**LOC100780213 (Acetyl-CoA C-acetyltransferase), Glycine max [I1MQX3]**

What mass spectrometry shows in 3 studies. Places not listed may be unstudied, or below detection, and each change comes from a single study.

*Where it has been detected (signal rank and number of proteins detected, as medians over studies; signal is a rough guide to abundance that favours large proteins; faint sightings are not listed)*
leaf  #1200 of 7200 (1 study)
root  #1200 of 5500 (1 study)
radicle  #1400 of 3100 (1 study)